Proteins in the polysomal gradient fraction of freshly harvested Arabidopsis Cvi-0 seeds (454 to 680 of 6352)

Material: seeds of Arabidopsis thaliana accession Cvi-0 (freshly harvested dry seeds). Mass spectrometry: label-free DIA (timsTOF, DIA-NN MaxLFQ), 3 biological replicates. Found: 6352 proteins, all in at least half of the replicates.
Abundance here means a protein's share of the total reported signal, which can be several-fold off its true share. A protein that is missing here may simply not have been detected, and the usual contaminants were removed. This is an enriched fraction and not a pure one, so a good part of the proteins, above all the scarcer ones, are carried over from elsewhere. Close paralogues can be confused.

454. Phragmoplastin DRP1A (DRP1A): 0.033%
455. Acetyl-CoA carboxylase 1 (ACC1): 0.033%
456. At2g45510 (CYP704A2): 0.033%
457. At5g07330 (At5g07330): 0.033%
458. Probable protein phosphatase 2C 28 (At2g34740): 0.033%
459. Large ribosomal subunit protein eL14y (RPL14B): 0.033%
460. 26S proteasome non-ATPase regulatory subunit 4 homolog (RPN10): 0.033%
461. Serine hydroxymethyltransferase 4 (SHM4): 0.033%
462. Eukaryotic initiation factor 4A-2 (TIF4A-2): 0.033%
463. Protein ASPARTIC PROTEASE IN GUARD CELL 1 (ASPG1): 0.033%
464. Small ribosomal subunit protein uS3y (RPS3B/RPS3A): 0.032%
465. Pyruvate decarboxylase 2 (PDC2): 0.032%
466. Ras-related protein RABA1e (RABA1E): 0.032%
467. Serine/threonine-protein phosphatase 2A 65 kDa regulatory subunit A gamma isoform (PP2AA3): 0.032%
468. Ras-related protein RABD1 (RABD1): 0.032%
469. Protein disulfide isomerase-like 1-2 (PDIL1-2): 0.032%
470. Rhodanese-like domain-containing protein 4, chloroplastic (STR4): 0.032%
471. Nucleic acid-binding, OB-fold-like protein (At2g40660): 0.032%
472. Nuclear protein-like (MSJ1.11): 0.032%
473. Glutaredoxin-C1 (GRXC1): 0.032%
474. Serine/threonine-protein phosphatase 2A 65 kDa regulatory subunit A beta isoform (PP2AA2): 0.032%
475. Chaperonin 60 subunit beta 3, chloroplastic (CPN60B3/CPN60B1/CPN60B2): 0.032%
476. Fasciclin-like arabinogalactan protein 1 (FLA1): 0.032%
477. Glucose-6-phosphate isomerase, cytosolic (PGIC): 0.031%
478. Probable fructokinase-6, chloroplastic (At1g66430): 0.031%
479. Actin-11 (ACT11): 0.031%
480. Ribulose-5-phosphate-3-epimerase, chloroplastic (RPE): 0.031%
481. Cytochrome P450 84A1 (CYP84A1): 0.031%
482. Protein transport protein SEC31 homolog B (SEC31B): 0.031%
483. Catalase-3 (CAT3): 0.031%
484. Serine/threonine-protein phosphatase 2A 65 kDa regulatory subunit A alpha isoform (PP2AA1): 0.031%
485. Large ribosomal subunit protein bL9c (RPL9): 0.031%
486. SPFH/Band 7/PHB domain-containing membrane-associated protein family (SLP1): 0.031%
487. Carotenoid 9,10(9',10')-cleavage dioxygenase 1 (CCD1): 0.031%
488. Peroxidase 22 (PER22): 0.031%
489. S-adenosylmethionine synthase 2 (SAM2/SAM1/METK4/…): 0.031%
490. Transmembrane emp24 domain-containing protein p24delta5 (At1g21900): 0.031%
491. Protein TIC 21, chloroplastic (TIC21): 0.031%
492. Small ribosomal subunit protein uS9z (RPS16A): 0.031%
493. Eukaryotic translation initiation factor 3 subunit K (TIF3K1): 0.03%
494. Small COPII coat GTPase SAR1A (SAR1A/SAR1B): 0.03%
495. V-type proton ATPase subunit E1 (VHA-E1): 0.03%
496. AT1G76160 protein (SKS5): 0.03%
497. Peroxisomal fatty acid beta-oxidation multifunctional protein AIM1 (AIM1): 0.03%
498. SEC12-like protein 2 (STL2P): 0.03%
499. Leucine-rich repeat (LRR) family protein (At3g20820): 0.03%
500. Asparagine--tRNA ligase, cytoplasmic 1 (SYNC1): 0.03%
501. Aconitate hydratase 1 (ACO1): 0.03%
502. AT2G24420 protein (At2g24420): 0.03%
503. Plastidic glucose transporter 4 (At5g16150): 0.03%
504. Protein EXORDIUM-like 2 (EXL2): 0.03%
505. Sucrose synthase 2 (SUS2): 0.03%
506. T-complex protein 1 subunit zeta 2 (CCT6B/CCT6A): 0.03%
507. Phospholipase D delta (PLDDELTA): 0.03%
508. Transmembrane 9 superfamily member 2 (TMN2/TMN3): 0.03%
509. Protein TIC 20-II, chloroplastic (TIC20-II): 0.03%
510. Cytochrome P450 71A26 (CYP71A26): 0.03%
511. Trafficking protein particle complex subunit (TRAPPC3): 0.03%
512. Outer envelope pore protein 16-3, chloroplastic/mitochondrial (OEP163): 0.03%
513. MLP-like protein 31 (MLP31): 0.03%
514. L-arabinokinase (ARA1): 0.03%
515. Proteasome subunit alpha type-7-B (PAD2/PAD1): 0.029%
516. Fasciclin-like arabinogalactan protein 8 (FLA8): 0.029%
517. Late embryogenesis abundant protein 7 (LEA7): 0.029%
518. Fasciclin-like arabinogalactan protein 7 (FLA7): 0.029%
519. Ferritin-2, chloroplastic (FER2): 0.029%
520. N-acyl-aliphatic-L-amino acid amidohydrolase (AQI): 0.029%
521. ATP synthase protein YMF19 (YMF19): 0.029%
522. Pectin lyase-like superfamily protein (At4g23500): 0.029%
523. Peptidyl-prolyl cis-trans isomerase CYP18-4 (CYP18-4): 0.029%
524. Voltage-dependent L-type calcium channel subunit (LDIP): 0.029%
525. AP-4 complex subunit mu (AP4M): 0.029%
526. Dicarboxylate transporter 1, chloroplastic (DIT1): 0.029%
527. Protein ILITYHIA (ILA): 0.029%
528. Heat shock 70 kDa protein 6, chloroplastic (HSP70-6): 0.029%
529. Secondary thiamine-phosphate synthase enzyme (T22I11.11): 0.029%
530. Mitochondrial phosphate carrier protein 3, mitochondrial (MPT3): 0.029%
531. Gamma carbonic anhydrase 2, mitochondrial (GAMMACA2): 0.028%
532. Malate dehydrogenase 1, mitochondrial (At1g53240): 0.028%
533. aspartate-semialdehyde dehydrogenase (At1g14810): 0.028%
534. Dihydrolipoyl dehydrogenase 2, chloroplastic (LPD2): 0.028%
535. Proteasome subunit alpha type-5-A (PAE1/PAE2): 0.028%
536. Serine carboxypeptidase-like 5 (SCPL5): 0.028%
537. Zinc finger BED domain-containing protein DAYSLEEPER (HAT): 0.028%
538. Aspartate aminotransferase, cytoplasmic isozyme 1 (ASP2): 0.028%
539. 26S proteasome non-ATPase regulatory subunit 2 homolog A (RPN1A): 0.028%
540. Probable elongation factor 1-gamma 1 (At1g09640): 0.028%
541. Glycerophosphodiester phosphodiesterase GDPDL4 (GDPDL4): 0.028%
542. Cysteine synthase 1 (OASA1): 0.028%
543. Proteasome subunit beta type-6 (PBA1): 0.028%
544. Glycine-rich RNA-binding protein 7 (RBG7): 0.028%
545. Proline-tRNA ligase (DUF1680) (At5g12960): 0.028%
546. Beta-galactosidase 6 (BGAL6): 0.028%
547. Adenosine kinase 2 (ADK2/ADK1): 0.028%
548. T-complex protein 1 subunit gamma (CCT3): 0.028%
549. Early nodulin-like protein 14 (ENODL14): 0.028%
550. Uncharacterized protein At2g27730, mitochondrial (At2g27730): 0.028%
551. Cytochrome b6 (petB): 0.028%
552. LysM domain-containing GPI-anchored protein 1 (LYM1): 0.027%
553. Tetraspanin-18 (TOM2AH2): 0.027%
554. D-3-phosphoglycerate dehydrogenase 1, chloroplastic (PGDH1): 0.027%
555. Putative proteasome subunit alpha type-4-B (PAC2/PAC1): 0.027%
556. Heat shock 70 kDa protein 8 (HSP70-8): 0.027%
557. Vesicle-associated membrane protein 727 (VAMP727): 0.027%
558. Uncharacterized protein At5g02240 (At5g02240): 0.027%
559. Proteasome subunit alpha type-2-A (PAB1): 0.027%
560. Probable phospholipid hydroperoxide glutathione peroxidase 6, mitochondrial (GPX6): 0.027%
561. Small ribosomal subunit protein RACK1x (RACK1C): 0.027%
562. Heavy metal-associated isoprenylated plant protein 27 (HIPP27): 0.027%
563. Tubulin alpha-5 chain (TUBA5/TUBA3): 0.027%
564. Coatomer subunit beta-1 (At4g31480): 0.027%
565. Proteasome subunit alpha type-1-A (PAF1): 0.026%
566. Eukaryotic aspartyl protease family protein (SAP2): 0.026%
567. Ras-related protein RABB1c (RABB1C/RABB1B): 0.026%
568. 2-Cys peroxiredoxin BAS1-like, chloroplastic (At5g06290): 0.026%
569. Thiamine thiazole synthase, chloroplastic (THI1): 0.026%
570. Ornithine aminotransferase, mitochondrial (DELTA-OAT): 0.026%
571. Tocopherol cyclase, chloroplastic (VTE1): 0.026%
572. Alanine--tRNA ligase (ALATS): 0.026%
573. Ribosomal RNA small subunit methyltransferase J (MAH20.10): 0.026%
574. AT3g52230/F4F15_340 (F4F15.340): 0.026%
575. V-type proton ATPase subunit D (VHA-D): 0.026%
576. Ubiquitin-like modifier-activating enzyme 5 (At1g05350): 0.026%
577. Biotin carboxylase, chloroplastic (CAC2): 0.026%
578. Delta(24)-sterol reductase (DIM): 0.026%
579. NADH dehydrogenase [ubiquinone] iron-sulfur protein 2 (NAD7): 0.026%
580. Bifunctional inhibitor/lipid-transfer protein/seed storage 2S albumin superfamily protein (MXA21.18): 0.026%
581. Probable mitochondrial-processing peptidase subunit alpha-1, mitochondrial (MPPalpha1): 0.026%
582. Pyruvate kinase (MAH20.13): 0.026%
583. GDSL esterase/lipase At3g05180 (At3g05180): 0.026%
584. Acetyl-coenzyme A carboxylase carboxyl transferase subunit alpha, chloroplastic (CAC3): 0.026%
585. NADH dehydrogenase [ubiquinone] iron-sulfur protein 8-A, mitochondrial (At1g79010/At1g16700): 0.026%
586. 26S proteasome non-ATPase regulatory subunit 13 homolog B (RPN9B): 0.026%
587. Probable NADH dehydrogenase [ubiquinone] 1 alpha subcomplex subunit 5, mitochondrial (At5g52840): 0.026%
588. ADP-ribosylation factor 3 (ARF3): 0.026%
589. Aspartate aminotransferase, chloroplastic (ASP5): 0.025%
590. Major latex homologue type2 (MLP2): 0.025%
591. Glutathione S-transferase DHAR1, mitochondrial (DHAR1): 0.025%
592. Heparanase-like protein 1 (At5g07830): 0.025%
593. V-type proton ATPase subunit B2 (VHA-B2): 0.025%
594. Early nodulin-like protein 3 (ENODL3): 0.025%
595. Large ribosomal subunit protein eL32y (RPL32B): 0.025%
596. Probable plastid-lipid-associated protein 3, chloroplastic (PAP3): 0.025%
597. Protein disulfide isomerase-like 1-4 (PDIL1-4): 0.025%
598. Serine carboxypeptidase-like 20 (SCPL20): 0.025%
599. Copper transporter 5 (COPT5): 0.025%
600. Glucose-1-phosphate adenylyltransferase small subunit, chloroplastic (APS1): 0.025%
601. Bifunctional inhibitor/lipid-transfer protein/seed storage 2S albumin superfamily protein (At4g30880): 0.025%
602. Subtilisin-like protease SBT1.7 (SBT1.7): 0.025%
603. Catalase-1 (CAT1): 0.025%
604. AT2G34560 protein (CCP1): 0.025%
605. Cytochrome P450, family 704, subfamily A, polypeptide 1 (CYP704A1): 0.025%
606. Cytochrome b5 isoform E (CYTB5-E): 0.024%
607. Fatty-acid-binding protein 1 (FAP1): 0.024%
608. UTP--glucose-1-phosphate uridylyltransferase 2 (UGP2): 0.024%
609. 26S proteasome non-ATPase regulatory subunit 11 homolog (RPN6): 0.024%
610. Ubiquitin-activating enzyme E1 1 (UBA1): 0.024%
611. Expressed protein (At2g03510): 0.024%
612. Small ribosomal subunit protein eS12y (RPS12C): 0.024%
613. MA3 DOMAIN-CONTAINING TRANSLATION REGULATORY FACTOR 1 (MRF1): 0.024%
614. Tobamovirus multiplication protein 2A (TOM2A): 0.024%
615. FT-interacting protein 4 (FTIP4/FTIP3): 0.024%
616. Protein RETICULATA-RELATED 3, chloroplastic (RER3): 0.024%
617. Benzoate--CoA ligase, peroxisomal (AAE20): 0.024%
618. Eukaryotic translation initiation factor 3 subunit M (F14P3.15): 0.024%
619. Mitochondrial Rho GTPase 1 (MIRO1): 0.024%
620. 14-3-3-like protein GF14 upsilon (GRF5): 0.024%
621. PLAT domain-containing protein 2 (PLAT2): 0.024%
622. ATP synthase gamma chain 1, chloroplastic (ATPC1): 0.024%
623. AT5G66420 protein (At5g66420): 0.024%
624. Probable dehydrin LEA (LEA): 0.024%
625. MD-2-related lipid recognition domain-containing protein / ML domain-containing protein (At3g11780): 0.024%
626. Secretory carrier-associated membrane protein 3 (SCAMP3): 0.024%
627. Long chain acyl-CoA synthetase 4 (LACS4): 0.023%
628. Nitrilase 2 (NIT2): 0.023%
629. Transmembrane 9 superfamily member 3 (TMN3): 0.023%
630. Calcium-dependent lipid-binding protein (CLB): 0.023%
631. F27J15.22 (At1g48990): 0.023%
632. Transmembrane emp24 domain-containing protein p24beta2 (At3g07680): 0.023%
633. Chaperonin 60 subunit alpha 1, chloroplastic (CPN60A1): 0.023%
634. Protein TIC110, chloroplastic (TIC110): 0.023%
635. Vacuolar-sorting receptor 6 (VSR6): 0.023%
636. ABC transporter C family member 14 (ABCC14): 0.023%
637. DNA-directed RNA polymerase II subunit 2 (NRPB2): 0.023%
638. Protease Do-like 1, chloroplastic (DEGP1): 0.023%
639. Glyceraldehyde-3-phosphate dehydrogenase GAPA2, chloroplastic (GAPA2): 0.023%
640. Leucine-rich repeat protein FLOR 1 (FLR1): 0.023%
641. Aldehyde oxidase GLOX (RUBY): 0.023%
642. Superoxide dismutase [Mn] 1, mitochondrial (MSD1): 0.023%
643. Dolichyl-diphosphooligosaccharide--protein glycosyltransferase 48 kDa subunit (OST48): 0.023%
644. Large ribosomal subunit protein uL10y (RPP0B): 0.023%
645. Heat shock 70 kDa protein BIP1 (BIP1): 0.023%
646. Vesicle-associated membrane protein 722 (VAMP722/VAMP721): 0.023%
647. Chaperone protein ClpC1, chloroplastic (CLPC1): 0.023%
648. ER membrane protein complex subunit 2 (At3g04830): 0.023%
649. Small ribosomal subunit protein uS12y (RPS23B): 0.023%
650. Vacuolar protein sorting-associated protein 35C (VPS35C): 0.023%
651. Tropinone reductase homolog At2g29300 (At2g29300): 0.023%
652. Small ribosomal subunit protein uS15y (RPS13B): 0.023%
653. Acetyl-CoA acetyltransferase 2 (ACCT2): 0.022%
654. T-complex protein 1 subunit epsilon (CCT5): 0.022%
655. 2-isopropylmalate synthase 2, chloroplastic (IPMS2/IPMS1): 0.022%
656. ERBB-3 BINDING PROTEIN 1 (EBP1): 0.022%
657. Non-classical arabinogalactan protein 31 (AGP31): 0.022%
658. Nascent polypeptide-associated complex subunit alpha-like protein 3 (At5g13850/At3g12390): 0.022%
659. AT4g14420/dl3250c (dl3250c): 0.022%
660. ADP,ATP carrier protein 1, chloroplastic (AATP1): 0.022%
661. Outer envelope pore protein 37, chloroplastic (OEP37): 0.022%
662. Leucine aminopeptidase 1 (LAP1): 0.022%
663. Peptidyl-prolyl cis-trans isomerase CYP21-4 (CYP21-4): 0.022%
664. Multiple organellar RNA editing factor 8, chloroplastic/mitochondrial (MORF8): 0.022%
665. Protein STRICTOSIDINE SYNTHASE-LIKE 10 (SSL10): 0.022%
666. Succinate dehydrogenase subunit 6, mitochondrial (SDH6): 0.022%
667. Probable 2,3-bisphosphoglycerate-independent phosphoglycerate mutase 2 (PGM2): 0.022%
668. Ribulose bisphosphate carboxylase/oxygenase activase, chloroplastic (RCA): 0.022%
669. Histidine--tRNA ligase, cytoplasmic (At3g02760): 0.022%
670. ATP-dependent zinc metalloprotease FTSH 1, chloroplastic (FTSH1/FTSH5): 0.022%
671. Calcium-transporting ATPase 8, plasma membrane-type (ACA8): 0.022%
672. Coatomer subunit alpha-1 (At1g62020/At2g21390): 0.022%
673. ADP-ribosylation factor 2-B (ARF2-B/ARF1/ARF2-A): 0.022%
674. Dihydrolipoyl dehydrogenase 1, chloroplastic (LPD1): 0.022%
675. Endoglucanase 20 (At4g23560): 0.022%
676. WAS/WASL-interacting family protein (At1g55160): 0.022%
677. Vesicle transport v-SNARE 11 (VTI11): 0.022%
678. Hyperosmolality-gated Ca2+ permeable channel 3.1 (OSCA3.1): 0.022%
679. Large ribosomal subunit protein uL1y (RPL10AB): 0.022%
680. Dolichyl-diphosphooligosaccharide--protein glycosyltransferase subunit 2 (RPN2): 0.022%